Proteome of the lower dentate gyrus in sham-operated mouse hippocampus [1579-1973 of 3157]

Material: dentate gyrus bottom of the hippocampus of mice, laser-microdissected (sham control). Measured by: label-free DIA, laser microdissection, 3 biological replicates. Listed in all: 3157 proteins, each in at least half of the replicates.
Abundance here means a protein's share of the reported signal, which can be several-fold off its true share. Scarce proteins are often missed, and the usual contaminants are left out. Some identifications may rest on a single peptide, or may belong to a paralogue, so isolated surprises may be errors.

Mlf2: 60 ppm; Lxn: 60 ppm; Arhgef6: 60 ppm; Snrnp200: 59 ppm; Atxn10: 59 ppm; Lrrc7: 59 ppm; Picalm: 59 ppm; Mat2b: 59 ppm; Adam23: 59 ppm; Ggt7: 59 ppm; Rap1gap: 59 ppm.
Srrm2: 59 ppm; Necab2: 59 ppm; Ociad1: 59 ppm; Nefh: 59 ppm; Dnajc5: 59 ppm; Acad9: 59 ppm; Septin2: 59 ppm; Etfdh: 59 ppm; Srgap3: 58 ppm; Gatd1: 58 ppm; Ube3a: 58 ppm.
Faah: 58 ppm; Atl2: 58 ppm; Appl1: 58 ppm; Nrp2: 58 ppm; Sec11a: 58 ppm; Tnc: 58 ppm; Ssb: 58 ppm; Mat2a: 58 ppm; Rbm12: 58 ppm; Psme2: 58 ppm; Hsbp1: 57 ppm.
Sec23a: 57 ppm; Hsd17b8: 57 ppm; Naxd: 57 ppm; Ppp2r2b: 57 ppm; Cyp7b1: 57 ppm; Ube2z: 57 ppm; Lrrtm1: 57 ppm; Bcl2l1: 57 ppm; Map4: 57 ppm; Cisd1: 57 ppm; Elfn2: 57 ppm.
Mcts1: 57 ppm, seen in 2 of 3; Prmt1: 57 ppm; Kiaa1549: 57 ppm; Blmh: 57 ppm; Ttc7b: 57 ppm; Cst3: 57 ppm; Mtarc2: 57 ppm; Hycc2: 57 ppm; Vps26b: 57 ppm; Nwd2: 57 ppm; Nova2: 56 ppm.
Vat1: 56 ppm; Acot9: 56 ppm; Ppp1r21: 56 ppm; Ubr4: 56 ppm; Kif1a: 56 ppm; Ist1: 56 ppm; Slk: 56 ppm; Clic4: 56 ppm; Ntrk2: 56 ppm; Pdk2: 56 ppm; Gabrb2: 55 ppm.
Ech1: 55 ppm; Abcb10: 55 ppm; Nlgn2: 55 ppm; Maob: 55 ppm; Adcy1: 55 ppm; Actl6b: 55 ppm; Sms: 55 ppm; Hnmt: 55 ppm; Qars1: 55 ppm; Eif4g2: 55 ppm; Myadm: 55 ppm.
Gdap1: 55 ppm; Mark1: 55 ppm; Ptgr2: 54 ppm; Fbxo41: 54 ppm; Tbcd: 54 ppm; Rimoc1: 54 ppm; Epha5: 54 ppm; Itgav: 54 ppm; Cds2: 54 ppm; Glrx3: 54 ppm; Fam136a: 54 ppm.
Dusp3: 54 ppm; Rnpep: 54 ppm; Bola2: 54 ppm; Ppp6r2: 54 ppm; Eps15l1: 54 ppm; Caprin1: 54 ppm; Kars1: 54 ppm; Ddx49: 54 ppm; Atp6v1g1: 54 ppm; Cdc42bpb: 53 ppm; Pdk1: 53 ppm.
Fahd2a: 53 ppm; Ppp6c: 53 ppm; Rab21: 53 ppm; Pakap: 53 ppm; Shank2: 53 ppm; Slc27a4: 53 ppm; Acadvl: 53 ppm; Ppp1r12a: 53 ppm; Pepd: 53 ppm; Cntfr: 53 ppm; Tcea1: 53 ppm.
Emc3: 52 ppm; Vps36: 52 ppm; Abcb7: 52 ppm; Kcnc1: 52 ppm, seen in 2 of 3; Rab27b: 52 ppm; Scrn3: 52 ppm; Cyb5r1: 52 ppm; Mt1: 52 ppm; Them4: 52 ppm; Emc7: 52 ppm; Dnajc7: 52 ppm.
Timm13: 52 ppm; Armc6: 52 ppm; Flad1: 52 ppm; Crocc: 52 ppm; Clcn4: 52 ppm, seen in 2 of 3; Pex5l: 52 ppm; Inpp4a: 52 ppm; Abcb8: 52 ppm; Magi2: 52 ppm; Acsf2: 51 ppm; Slc25a1: 51 ppm.
Usp9x: 51 ppm; Chp1: 51 ppm; Pdcd6: 51 ppm; Anxa3: 51 ppm; Rbbp7: 51 ppm; Nadk2: 51 ppm; Guk1: 51 ppm; Arf6: 51 ppm; Nudt16: 51 ppm; Rasgrf2: 51 ppm; Ubl5: 51 ppm.
Sart3: 51 ppm; Clybl: 51 ppm; Inpp1: 50 ppm; Pithd1: 50 ppm; Rpl19: 50 ppm; Acot2: 50 ppm; Thsd7a: 50 ppm; Ap3b1: 50 ppm; Pgd: 50 ppm; Atpaf1: 50 ppm; Adsl: 50 ppm.
Suox: 50 ppm; Csnk1d: 50 ppm; Ap3m2: 50 ppm; Gfer: 50 ppm, seen in 2 of 3; Cbs: 50 ppm; Iars1: 50 ppm; Gak: 50 ppm; Kcnd3: 50 ppm; Gfod1: 50 ppm; Hspg2: 50 ppm; Ptpn9: 50 ppm.
Exoc2: 50 ppm; Gpx1: 50 ppm; Cplx1: 49 ppm; Commd2: 49 ppm; Eif3l: 49 ppm; Clic1: 49 ppm; Il1rap: 49 ppm; Ubqln1: 49 ppm; Txndc17: 49 ppm; Prmt5: 49 ppm; Rabggtb: 49 ppm.
Ggps1: 49 ppm; Strap: 49 ppm; Cpt1c: 49 ppm; Astn1: 49 ppm; Nova1: 49 ppm; Atg3: 49 ppm; Nudt3: 49 ppm; Ppp5c: 49 ppm; Hpcal1: 48 ppm; Ilf3: 48 ppm; Usp7: 48 ppm.
Phactr1: 48 ppm; Prpsap2: 48 ppm; U2af1l4: 48 ppm; Mrpl12: 48 ppm; Rpl32: 48 ppm; Slc24a4: 48 ppm; Timm8b: 48 ppm; Erc1: 48 ppm; Usp14: 48 ppm; Kras: 48 ppm; Arhgef7: 47 ppm.
Sae1: 47 ppm; Htt: 47 ppm; Chmp1a: 47 ppm; Sipa1l2: 47 ppm; Preb: 47 ppm; Tnks1bp1: 47 ppm; Plbd2: 47 ppm; Trim32: 47 ppm; Rtn4r: 47 ppm; Nucb1: 47 ppm; Dazap1: 47 ppm.
Mff: 47 ppm; Eif1ax: 47 ppm; Pfdn1: 47 ppm; Cpd: 46 ppm; Hibadh: 46 ppm; Tagln2: 46 ppm; Shisa6: 46 ppm; Vps4a: 46 ppm; Tpm4: 46 ppm; Cat: 46 ppm; Limch1: 46 ppm.
Aimp1: 46 ppm; Septin9: 46 ppm; Scn2a: 46 ppm; Psmd2: 46 ppm; Gabrb3: 46 ppm; Chmp2a: 46 ppm; Nhsl2: 46 ppm; Msrb2: 46 ppm; Sorbs1: 46 ppm; Chmp6: 46 ppm; Bcl2l13: 46 ppm.
Lman1: 45 ppm; Dhx29: 45 ppm; Pclo: 45 ppm; Dhx57/Dhx36: 45 ppm; Edf1: 45 ppm; Nol3: 45 ppm; Rilpl1: 45 ppm; Adss2: 45 ppm; Slc1a3: 45 ppm; Elmo2: 45 ppm; Exog: 45 ppm.
Csnk2a2: 45 ppm; Cpne4: 45 ppm; Ppp4c: 45 ppm; Nudcd3: 45 ppm; Ado: 45 ppm; Nmral1: 45 ppm; Slc25a46: 45 ppm; Asphd2: 45 ppm; Spag9: 45 ppm; Magi1: 45 ppm; Sez6l: 45 ppm.
Trap1: 45 ppm; Atp9a: 45 ppm; Mrps34: 44 ppm; Shank1: 44 ppm; Cul1: 44 ppm; Mrps27: 44 ppm; Ruvbl1: 44 ppm; Trappc10: 44 ppm; Gart: 44 ppm; Vps45: 44 ppm; Trappc14: 44 ppm.
Hcn2: 44 ppm; Ate1: 44 ppm; Syt3: 44 ppm; Ephx2: 44 ppm; Kctd16: 44 ppm; Cnbp: 44 ppm; Ptges2: 43 ppm; Cpt1a: 43 ppm; Dtd1: 43 ppm; Acyp2: 43 ppm; Ggct: 43 ppm.
Hsdl1: 43 ppm; Cntnap2: 43 ppm; Slitrk5: 43 ppm; Gspt1: 43 ppm; Sord: 43 ppm; Csde1: 43 ppm; Psme1: 43 ppm; Scg5: 43 ppm; Msn: 43 ppm; Epn2: 43 ppm; RtcA: 43 ppm.
Ntng2: 42 ppm; Vwa8: 42 ppm; Eif5b: 42 ppm; Clpb: 42 ppm; Atp5f1d: 42 ppm; Oplah: 42 ppm; Exoc3: 42 ppm; Chrm1: 42 ppm; Mta1: 42 ppm; Hnrnpul1: 42 ppm; Capn1: 42 ppm.
Ttll12: 42 ppm; Dtymk: 42 ppm; Dlgap2: 42 ppm; Itpr1: 42 ppm; Isca2: 42 ppm; Strn: 42 ppm; Prickle2: 42 ppm; Ablim2: 42 ppm; Wars1: 42 ppm; Dgkg: 42 ppm; Upf1: 42 ppm.
Adgrb3: 42 ppm; Lgals1: 42 ppm; Cd44: 41 ppm, seen in 2 of 3; Arfip2: 41 ppm; Mrpl15: 41 ppm; Nedd4l: 41 ppm; Fgf12: 41 ppm; Adgrl1: 41 ppm; Ehd1: 41 ppm; Tma7: 41 ppm; S100b: 41 ppm.
Elavl3: 41 ppm; Tmed2: 41 ppm; Pcbp3: 41 ppm; Synpr: 41 ppm; Sec14l2: 41 ppm; Tln1: 41 ppm; Tmpo: 41 ppm; Efr3b: 41 ppm; Tmem258: 41 ppm; Sorcs2: 41 ppm; Timm29: 41 ppm.
Enoph1: 41 ppm; Sipa1l1: 41 ppm; Cyp46a1: 41 ppm; Uba2: 40 ppm; Cnot1: 40 ppm; Tesc: 40 ppm; Abi2: 40 ppm, seen in 2 of 3; Arhgap44: 40 ppm; Arpp21: 40 ppm; Cacnb1: 40 ppm; Ubxn6: 40 ppm.
Prss48: 40 ppm, seen in 2 of 3; Mfap1a/Mfap1b: 40 ppm; Vwa5a: 40 ppm; Pitpnc1: 40 ppm; Fech: 40 ppm; Vcam1: 40 ppm; Sema4b: 40 ppm; Rpn1: 40 ppm; Cars1: 40 ppm; Gsk3a: 40 ppm; Coq6: 40 ppm, seen in 2 of 3.
Hdgfl2: 40 ppm; Ppm1f: 40 ppm; Kcnc3: 40 ppm; Camk1d: 40 ppm; Tmx3: 39 ppm; Abhd12: 39 ppm; Ncln: 39 ppm; Rab39b: 39 ppm; Smc1a: 39 ppm; Ccdc22: 39 ppm; Exoc4: 39 ppm.
Phf5a: 39 ppm; Arl3: 39 ppm; Tfam: 39 ppm; Rab5b: 39 ppm; Trappc9: 39 ppm; Prpf6: 39 ppm; Tmem33: 39 ppm; Psd: 39 ppm; Csnk2a1: 39 ppm; Rab9a: 39 ppm; Prxl2b: 39 ppm.
Actr1a: 39 ppm; Ctsz: 39 ppm; Septin4: 39 ppm; Abcf2: 39 ppm; Gbe1: 39 ppm; Rab22a: 39 ppm; Tmed10: 39 ppm; Decr1: 39 ppm; Dock10: 39 ppm; Endog: 38 ppm; Mrpl18: 38 ppm.
Tppp3: 38 ppm; Clu: 38 ppm; Uggt1: 38 ppm; Ralyl: 38 ppm; Gnal: 38 ppm, seen in 2 of 3; Nup133: 38 ppm; Dhodh: 38 ppm; Prpf31: 38 ppm; Pts: 38 ppm; Mtpn: 38 ppm.